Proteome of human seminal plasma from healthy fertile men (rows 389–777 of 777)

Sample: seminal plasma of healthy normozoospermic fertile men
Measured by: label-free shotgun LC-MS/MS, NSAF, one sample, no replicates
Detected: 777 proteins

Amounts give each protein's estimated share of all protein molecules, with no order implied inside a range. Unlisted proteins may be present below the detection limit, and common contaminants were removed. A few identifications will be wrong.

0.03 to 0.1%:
symbol,name
A0A087WUV5,Lactadherin (Fragment) (A0A087WUV5_HUMAN)
A0A0D9SG95,T-complex protein 1 subunit eta (A0A0D9SG95_HUMAN)
A1BG,Alpha-1B-glycoprotein
ACP5,Tartrate-resistant acid phosphatase type 5
ACRV1,Acrosomal protein SP-10
ACTBL2,Beta-actin-like protein 2
ADAM10,Disintegrin and metalloproteinase domain-containing protein 10
AHSG,Alpha-2-HS-glycoprotein (C9JV77_HUMAN)
ANG,Angiogenin
ANXA6,Annexin A6
AP1B1,AP-1 complex subunit beta-1
APEH,Acyl-peptide hydrolase (C9JIF9_HUMAN)
APLP2,Amyloid beta precursor like protein 2
APOA4,Apolipoprotein A-IV
ARL3,ADP-ribosylation factor-like protein 3
ARMC12,Armadillo repeat-containing protein 12
ARMT1,Damage-control phosphatase ARMT1
B5MCK8,Glutathione hydrolase (B5MCK8_HUMAN)
C1GALT1C1,C1GALT1-specific chaperone 1
C3,Complement C3
CAND1,Cullin-associated NEDD8-dissociated protein 1
CAPG,Macrophage-capping protein
CCT3,T-complex protein 1 subunit gamma (B4DUR8_HUMAN)
CCT6A,T-complex protein 1 subunit zeta
CEL,Bile salt-activated lipase
CFI,Complement factor I (E7ETH0_HUMAN)
CLTC,Clathrin heavy chain (A0A087WVQ6_HUMAN)
CMBL,Carboxymethylenebutenolidase homolog
CMPK1,Nucleoside-diphosphate kinase (A0A494BXC7_HUMAN)
COL6A1,Collagen alpha-1(VI) chain
COMT,Catechol O-methyltransferase (A0A7I2V370_HUMAN)
CORO1B,Coronin-1B
CTSA,Carboxypeptidase (A0A7I2V4K5_HUMAN)
CZIB,CXXC motif containing zinc binding protein
DCPH1,Sugar phosphate phosphatase (F5GZY1_HUMAN)
DNAJC5,DnaJ homolog subfamily C member 5
EFNA4,Ephrin-A4
ERAP1,Endoplasmic reticulum aminopeptidase 1
FAM177A1,Protein FAM177A1 (Fragment) (G3V583_HUMAN)
FBLN2,Fibulin-2
FH,"Fumarate hydratase, mitochondrial"
FOLH1,Glutamate carboxypeptidase 2
FOLH1B,Putative N-acetylated-alpha-linked acidic dipeptidase
FUT6,4-galactosyl-N-acetylglucosaminide 3-alpha-L-fucosyltransferase FUT6
GALNS,N-acetylgalactosamine-6-sulfatase
GAS6,Growth arrest-specific protein 6
GGT3P,Putative glutathione hydrolase 3 proenzyme
GLB1,Beta-galactosidase
GLG1,Golgi apparatus protein 1
GLIPR1L1,GLIPR1-like protein 1
GMPPA,Mannose-1-phosphate guanyltransferase alpha (A0A804HIS0_HUMAN)
GMPPB,Mannose-1-phosphate guanylyltransferase (A0A7I2YQI5_HUMAN)
GMPR,GMP reductase 1
GPC4,Glypican-4
GSTA1,Glutathione S-transferase A1
HBG1,Hemoglobin subunit gamma-1
HSP90AA4P,Putative heat shock protein HSP 90-alpha A4
HSP90AA5P,Putative heat shock protein HSP 90-alpha A5
HSPA6,Heat shock 70 kDa protein 6
HSPA7,Putative heat shock 70 kDa protein 7
K7EID3,cAMP-dependent protein kinase type I-alpha regulatory subunit (Fragment) (K7EID3_HUMAN)
KRT18,"Keratin, type I cytoskeletal 18 (F8VZY9_HUMAN)"
LAMP1,Lysosome-associated membrane glycoprotein 1
LAMTOR3,Ragulator complex protein LAMTOR3
LCN15,Lipocalin-15
LEFTY2,Left-right determination factor 2
LHPP,Phospholysine phosphohistidine inorganic pyrophosphate phosphatase
LTA4H,Leukotriene A-4 hydrolase
MAT2A,S-adenosylmethionine synthase isoform type-2
MENT,Protein MENT
MFGE8,Lactadherin
MSN,Moesin
MYG1,MYG1 exonuclease
NAGA,Alpha-N-acetylgalactosaminidase
NARS1,"Asparagine--tRNA ligase, cytoplasmic"
NSF,Vesicle-fusing ATPase (I3L0N3_HUMAN)
NUDC,Nuclear migration protein nudC
NUDT2,Bis(5'-nucleosyl)-tetraphosphatase [asymmetrical]
NUDT5,ADP-sugar pyrophosphatase (A6NFX8_HUMAN)
ODF2,Outer dense fiber protein 2
OTUB2,Ubiquitin thioesterase OTUB2
PCBP1,Poly(rC)-binding protein 1
PDCD6IP,Programmed cell death 6-interacting protein
PEA15,Astrocytic phosphoprotein PEA-15
PFKL,"ATP-dependent 6-phosphofructokinase, liver type"
PGA4,Pepsin A-4
PGP,Glycerol-3-phosphate phosphatase
PGRMC1,Membrane-associated progesterone receptor component 1
PHPT1,14 kDa phosphohistidine phosphatase
PIGR,Polymeric immunoglobulin receptor
PLIN3,Perilipin-3
PSMB7,Proteasome subunit beta type-7
PSMB8,Proteasome subunit beta type-8
PSMC4,26S proteasome regulatory subunit 6B
PSMC5,26S proteasome regulatory subunit 8
PSMC6,26S proteasome regulatory subunit 10B (A0A087X2I1_HUMAN)
PSMD11,26S proteasome non-ATPase regulatory subunit 11
PSMD12,26S proteasome non-ATPase regulatory subunit 12
PSMD6,26S proteasome non-ATPase regulatory subunit 6
PYGB,"Glycogen phosphorylase, brain form"
QDPR,Dihydropteridine reductase
RAB10,Ras-related protein Rab-10
RAB21,Ras-related protein Rab-21
RAB25,Ras-related protein Rab-25
RAB3C,Ras-related protein Rab-3C
RAC2,Ras-related C3 botulinum toxin substrate 2 (B1AH77_HUMAN)
RBP4,Retinol-binding protein 4
RCN1,Reticulocalbin-1
RNASE6,Ribonuclease K6
RPL10A,Large ribosomal subunit protein uL1
RPL11,Large ribosomal subunit protein uL5
RPL7,Large ribosomal subunit protein uL30
RPL7A,60S ribosomal protein L7a (Fragment) (Q5T8U3_HUMAN)
RPS25,Small ribosomal subunit protein eS25
RPS4X,"Small ribosomal subunit protein eS4, X isoform"
RPS6,40S ribosomal protein S6 (A2A3R5_HUMAN)
RRAS,Ras-related protein R-Ras
SERPINF1,Pigment epithelium-derived factor
SFRP5,Secreted frizzled-related protein 5
SLC25A31,ADP/ATP translocase 4
SMPDL3A,Cyclic GMP-AMP phosphodiesterase SMPDL3A
SPACA5,Sperm acrosome-associated protein 5
SPACDR,Sperm acrosome developmental regulator
SPADH,CUB domain-containing protein
SULT2B1,Sulfotransferase 2B1
THBS4,Thrombospondin-4
TIMP4,Metalloproteinase inhibitor 4
TMCO2,Transmembrane and coiled-coil domain-containing protein 2
TOR1B,Torsin-1B
TSNAX,Translin-associated protein X
TSPAN8,Tetraspanin-8
TXNDC16,Thioredoxin domain-containing protein 16
UBA1,Ubiquitin-like modifier-activating enzyme 1
UBE2K,Ubiquitin-conjugating enzyme E2 K
VSTM2L,V-set and transmembrane domain-containing protein 2-like protein
VTN,Vitronectin
WDR1,WD repeat-containing protein 1
WFDC8,WAP four-disulfide core domain protein 8

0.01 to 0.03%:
gene_name,protein
A0A087WT82,Glypican-6 (A0A087WT82_HUMAN)
A0A087WUM2,L-lactate dehydrogenase (A0A087WUM2_HUMAN)
A0A087WY82,Junctional adhesion molecule 1 (A0A087WY82_HUMAN)
A0A0B4J1R6,Transketolase (A0A0B4J1R6_HUMAN)
A0A2R8Y4N4,Tubulin-specific chaperone E (A0A2R8Y4N4_HUMAN)
A2M,Alpha-2-macroglobulin
A4GALT,Lactosylceramide 4-alpha-galactosyltransferase
ABHD10,"Palmitoyl-protein thioesterase ABHD10, mitochondrial"
ACO1,Cytoplasmic aconitate hydratase
ACTR1B,Beta-centractin
ADSS2,Adenylosuccinate synthetase isozyme 2
AHSA1,Activator of 90 kDa heat shock protein ATPase homolog 1 (Fragment) (G3V438_HUMAN)
AK2,Nucleoside-diphosphate kinase (A0A5F9ZHP2_HUMAN)
ANGPT4,Angiopoietin-4
AP2B1,AP complex subunit beta (A0A087X253_HUMAN)
ASMTL,Probable bifunctional dTTP/UTP pyrophosphatase/methyltransferase protein
ATP6V1A,V-type proton ATPase catalytic subunit A
B3KR49,Mitogen-activated protein kinase 3 (B3KR49_HUMAN)
BAG5,BAG family molecular chaperone regulator 5
BGN,Biglycan
C9,Complement component C9
CACNA2D1,Voltage-dependent calcium channel subunit alpha-2/delta-1
CACYBP,Calcyclin-binding protein
CAPN2,Calpain-2 catalytic subunit
CAPZA3,F-actin-capping protein subunit alpha-3
CAT,Catalase
CCT6B,T-complex protein 1 subunit zeta-2
CD109,CD109 antigen
CFAP20,Cilia- and flagella-associated protein 20
CKM,Creatine kinase M-type
CKMT1A,"Creatine kinase U-type, mitochondrial"
CKMT2,"Creatine kinase S-type, mitochondrial (Fragment) (D6R998_HUMAN)"
CLEC3B,Tetranectin
CLTCL1,Clathrin heavy chain 2 (A0A087WX41_HUMAN)
COL18A1,Collagen alpha-1(XVIII) chain
COPB1,Coatomer subunit beta
CPO,Carboxypeptidase O
CRACR2A,EF-hand calcium-binding domain-containing protein 4B
CTSC,Cathepsin C (A0A7I2V2Q8_HUMAN)
CTSE,Cathepsin E (A0A7I2V480_HUMAN)
CUL3,Cullin-3
D6RIH7,Mammalian ependymin-related protein 1 (D6RIH7_HUMAN)
DAG1,Dystroglycan 1
DNAJA2,DnaJ homolog subfamily A member 2
DNAJA4,DnaJ homolog subfamily A member 4
DNASE1L2,Deoxyribonuclease-1-like 2 (Fragment) (H3BPU8_HUMAN)
DOP1B,Protein DOP1B
DPP3,Dipeptidyl peptidase 3 (G3V1D3_HUMAN)
DPY19L2,Probable C-mannosyltransferase DPY19L2
DSC2,Desmocollin-2
ECHS1,"Enoyl-CoA hydratase, mitochondrial"
EDIL3,EGF-like repeat and discoidin I-like domain-containing protein 3
EEF1E1,Eukaryotic translation elongation factor 1 epsilon-1
EHD4,EH domain-containing protein 4
ETF1,Eukaryotic peptide chain release factor subunit 1 (B7Z7P8_HUMAN)
EXTL2,Exostosin-like 2
FAH,Fumarylacetoacetase
FARSB,Phenylalanine--tRNA ligase beta subunit
FKBP5,Peptidyl-prolyl cis-trans isomerase FKBP5
FTMT,"Ferritin, mitochondrial"
GALM,Galactose mutarotase (B8ZZ75_HUMAN)
GFAP,Glial fibrillary acidic protein (A0A1W2PR46_HUMAN)
GGPS1,Geranylgeranyl pyrophosphate synthase
GK,Glycerol kinase
GK2,Glycerol kinase 2
GLRX3,Glutaredoxin-3
GMDS,"GDP-mannose 4,6 dehydratase"
GNAO1,Guanine nucleotide-binding protein G(o) subunit alpha (Fragment) (A0A1W2PP38_HUMAN)
GNB4,Guanine nucleotide-binding protein subunit beta-4 (A0A6Q8PFW8_HUMAN)
GNMT,Glycine N-methyltransferase
GOT2,"Aspartate aminotransferase, mitochondrial"
GSTA3,Glutathione S-transferase A3
GUSB,Beta-glucuronidase
H1-7,Testis-specific H1 histone
HK1,Hexokinase-1
HSP90AB4P,Putative heat shock protein HSP 90-beta 4
IDUA,Alpha-L-iduronidase
IGLL1,Immunoglobulin lambda-like polypeptide 1 (Fragment) (C9JEE0_HUMAN)
IQGAP1,Ras GTPase-activating-like protein IQGAP1 (H0YLE8_HUMAN)
KARS1,Lysine--tRNA ligase
LAMB2,Laminin subunit beta-2
LDHAL6A,L-lactate dehydrogenase A-like 6A
LDHAL6B,L-lactate dehydrogenase A-like 6B
LMAN1,Protein ERGIC-53
LSR,Lipolysis-stimulated lipoprotein receptor
LXN,Latexin
MAPK3,Mitogen-activated protein kinase (E9PJF0_HUMAN)
MAPRE1,Microtubule-associated protein RP/EB family member 1
MGAT1,"Alpha-1,3-mannosyl-glycoprotein 2-beta-N-acetylglucosaminyltransferase"
MYH9,Myosin-9
NAGLU,Alpha-N-acetylglucosaminidase
NAPRT,Nicotinate phosphoribosyltransferase
NIBAN1,Protein Niban 1
NIBAN2,Protein Niban 2
NIT1,Deaminated glutathione amidase
NPM1,Nucleophosmin (A0A7I2YQC0_HUMAN)
OSTF1,Osteoclast-stimulating factor 1
PDIA4,Protein disulfide-isomerase (A0A499FI48_HUMAN)
PGM1,Phosphoglucomutase-1 (A0A3B3ITK7_HUMAN)
PLBD1,Phospholipase B-like 1
PLOD3,Multifunctional procollagen lysine hydroxylase and glycosyltransferase LH3
PPA2,"Inorganic pyrophosphatase 2, mitochondrial"
PPCS,Phosphopantothenate--cysteine ligase
PPP6C,Serine/threonine-protein phosphatase 6 catalytic subunit
PRTFDC1,Phosphoribosyltransferase domain-containing protein 1
PRTN3,Myeloblastin
PSMB6,Proteasome subunit beta type-6
PSMC1,26S proteasome regulatory subunit 4
PSMC2,26S proteasome AAA-ATPase subunit RPT1 (C9JX88_HUMAN)
PSMD3,26S proteasome non-ATPase regulatory subunit 3
PSMD5,26S proteasome non-ATPase regulatory subunit 5
PTGES3L-AARSD1,PTGES3L-AARSD1 readthrough (B3KSP9_HUMAN)
PURA,Transcriptional activator protein Pur-alpha
PYGL,"Glycogen phosphorylase, liver form"
PYGM,"Glycogen phosphorylase, muscle form"
R4GNE8,Dipeptidyl peptidase 2 (Fragment) (R4GNE8_HUMAN)
RAB15,Ras-related protein Rab-15 (G3V196_HUMAN)
RPL4,60S ribosomal protein L4 (H3BM89_HUMAN)
RPL6,Large ribosomal subunit protein eL6
RSPH9,Radial spoke head protein 9 homolog
SERPINB1,Leukocyte elastase inhibitor
SHMT1,"Serine hydroxymethyltransferase, cytosolic"
SMOC2,SPARC-related modular calcium-binding protein 2
SPA17,Sperm surface protein Sp17
SPESP1,Sperm equatorial segment protein 1
STIP1,Stress-induced-phosphoprotein 1
STK39,STE20/SPS1-related proline-alanine-rich protein kinase
SYTL4,Synaptotagmin-like protein 4
TARS1,"Threonine--tRNA ligase 1, cytoplasmic"
TCN2,Transcobalamin-2 (B5MBX2_HUMAN)
TEKT2,Tektin-2
THBS1,Thrombospondin-1
TMED7,Transmembrane emp24 domain-containing protein 7
TMEM89,Transmembrane protein 89
TOM1L2,TOM1-like protein 2
TOMM34,Mitochondrial import receptor subunit TOM34
UAP1,UDP-N-acetylhexosamine pyrophosphorylase
USP5,Ubiquitin carboxyl-terminal hydrolase 5
VBP1,Prefoldin subunit 3
VPS26A,Vacuolar protein sorting-associated protein 26A
XPNPEP1,Xaa-Pro aminopeptidase 1 (Q5T6H7_HUMAN)

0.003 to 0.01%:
gene,protein
A0A087WTG3,Cullin-3 (A0A087WTG3_HUMAN)
A0A087WZ15,Adenylyl cyclase-associated protein (A0A087WZ15_HUMAN)
ACTRT2,Actin-related protein T2
AK5,Adenylate kinase isoenzyme 5
AKR1B15,Aldo-keto reductase family 1 member B15
AKR1E2,"1,5-anhydro-D-fructose reductase (Fragment) (E9PK93_HUMAN)"
ALDH3A2,Aldehyde dehydrogenase family 3 member A2 (Fragment) (A0A5F9ZGX4_HUMAN)
ANOS1,Anosmin-1
ANXA10,Annexin A10
ATP9A,Probable phospholipid-transporting ATPase IIA
B3GNT9,"UDP-GlcNAc:betaGal beta-1,3-N-acetylglucosaminyltransferase 9"
B4GALT5,"Beta-1,4-galactosyltransferase 5"
BIN1,Myc box-dependent-interacting protein 1
CCIN,Calicin
CLMN,Calmin
CNTNAP2,Contactin-associated protein-like 2
COL9A1,Collagen alpha-1(IX) chain
COPG1,Coatomer subunit gamma-1
COPG2,Coatomer subunit gamma-2
CPAMD8,C3 and PZP-like alpha-2-macroglobulin domain-containing protein 8 (A0A494C0S9_HUMAN)
CPD,Carboxypeptidase D
CSE1L,Exportin-2
DPEP2,Dipeptidase 2
ENDOD1,Endonuclease domain-containing 1 protein
FLNB,Filamin-B (E7EN95_HUMAN)
FLT3,Receptor-type tyrosine-protein kinase FLT3
GALNT2,Polypeptide N-acetylgalactosaminyltransferase 2
GART,Trifunctional purine biosynthetic protein adenosine-3
GNA13,Guanine nucleotide-binding protein subunit alpha-13
GNAL,Guanine nucleotide-binding protein G(olf) subunit alpha
GNAT1,Guanine nucleotide-binding protein G(t) subunit alpha-1
GNAT2,Guanine nucleotide-binding protein G(t) subunit alpha-2
GNAT3,Guanine nucleotide-binding protein G(t) subunit alpha-3
GPC6,Glypican-6
KNG1,Kininogen-1
LAMA5,Laminin subunit alpha-5
LAMC1,Laminin subunit gamma-1
LIFR,Leukemia inhibitory factor receptor
LPP,Lipoma-preferred partner (A0A087WZF1_HUMAN)
MAP2K4,Dual specificity mitogen-activated protein kinase kinase 4
MAPK15,Mitogen-activated protein kinase 15
MPO,Myeloperoxidase
MXRA5,Matrix-remodeling-associated protein 5
MYH14,Myosin-14 (Fragment) (M0QY43_HUMAN)
NAT1,Arylamine N-acetyltransferase (F5H5R8_HUMAN)
NLK,Mitogen-activated protein kinase (Fragment) (H0YD75_HUMAN)
PDGFRB,Platelet-derived growth factor receptor beta
PFKM,"ATP-dependent 6-phosphofructokinase, muscle type (F8VZI0_HUMAN)"
PKLR,Pyruvate kinase PKLR
PLG,Plasminogen
PPM1A,Protein phosphatase 1A
PPP3CC,Protein-serine/threonine phosphatase (Fragment) (H0YB02_HUMAN)
PRELP,Prolargin
PRSS12,Neurotrypsin
PSMD14,26S proteasome non-ATPase regulatory subunit 14
RAB12,Ras-related protein Rab-12 (A0A3B3ITT1_HUMAN)
RAB30,Ras-related protein Rab-30 (Fragment) (H0YDK7_HUMAN)
RAB33B,Ras-related protein Rab-33B (A0A494C0Z5_HUMAN)
RAB34,"Ras-related protein Rab-34, isoform NARR (Fragment) (C9JBG0_HUMAN)"
RAB37,Ras-related protein Rab-37 (A8MZI4_HUMAN)
RAB4B,Ras-related protein Rab-4B (Fragment) (M0R0X1_HUMAN)
RAB9B,Ras-related protein Rab-9B
RHOQ,Rho-related GTP-binding protein RhoQ
RO60,RNA-binding protein RO60
SHTN1,Shootin-1
SORT1,Sortilin
SRPRA,Signal recognition particle receptor subunit alpha
SRPX,Sushi repeat-containing protein SRPX
ST14,Suppressor of tumorigenicity 14 protein
ST3GAL1,"CMP-N-acetylneuraminate-beta-galactosamide-alpha-2,3-sialyltransferase 1"
TKTL1,Transketolase-like protein 1
TKTL2,Transketolase-like protein 2
TRAP1,"Heat shock protein 75 kDa, mitochondrial (I3L0K7_HUMAN)"
TTLL12,Tubulin--tyrosine ligase-like protein 12
TWF2,"HCG2043378, isoform CRA_b (A0A7I2V5B1_HUMAN)"
UAP1L1,UDP-N-acetylhexosamine pyrophosphorylase-like protein 1
VARS1,Valine--tRNA ligase (Fragment) (A0A140T936_HUMAN)
VPS35,Vacuolar protein sorting-associated protein 35

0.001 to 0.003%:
gene,protein_name
ADAMTS15,A disintegrin and metalloproteinase with thrombospondin motifs 15
AK9,Adenylate kinase 9
ALDH1B1,"Aldehyde dehydrogenase X, mitochondrial"
ALDH2,"Aldehyde dehydrogenase, mitochondrial (F8VSB0_HUMAN)"
DOP1A,Protein dopey-1 (Q5TA12_HUMAN)
EHD2,EH domain-containing protein 2
EIF3A,Eukaryotic translation initiation factor 3 subunit A
FLT1,Vascular endothelial growth factor receptor 1
FLT4,Vascular endothelial growth factor receptor 3 (E9PD35_HUMAN)
HK2,Hexokinase (E9PB90_HUMAN)
HKDC1,Hexokinase HKDC1
IQGAP2,Ras GTPase-activating-like protein IQGAP2 (F5H7S7_HUMAN)
KDR,Vascular endothelial growth factor receptor 2
KIT,Mast/stem cell growth factor receptor Kit
MYH10,Myosin-10
MYH11,Myosin-11
MYH2,Myosin-2
MYOF,Myoferlin
PDGFRA,Platelet-derived growth factor receptor alpha
RAB44,Ras-related protein Rab-44
RASEF,Ras and EF-hand domain-containing protein
TARS3,"Threonine--tRNA ligase 2, cytoplasmic"
TOR3A,Torsin-3A
UBN1,Ubinuclein-1
VWF,von Willebrand factor

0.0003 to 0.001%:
symbol,protein_name
FLNC,Filamin-C
GNB3,Guanine nucleotide-binding protein G(I)/G(S)/G(T) subunit beta-3 (Fragment) (F5H0S8_HUMAN)
MYO5A,Unconventional myosin-Va (F8WE88_HUMAN)
MYO5C,Unconventional myosin-Vc
TLN1,Talin-1

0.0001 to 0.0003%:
symbol,protein
COL12A1,Collagen alpha-1(XII) chain (D6RGG3_HUMAN)
LAMA3,Laminin subunit alpha-3 (A0A0A0MSA0_HUMAN)